Neurospora crassa NCU09894 – CCAAT-box-binding transcription factor

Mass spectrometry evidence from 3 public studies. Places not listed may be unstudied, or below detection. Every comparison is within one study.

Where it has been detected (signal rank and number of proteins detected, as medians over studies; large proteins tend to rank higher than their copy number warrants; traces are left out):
* cultured cells	no. 960 of 3200 (2 studies, 860 to 1100)
* mycelium	no. 1400 of 3600 (1 study)
* conidia	no. 2100 of 3600 (1 study)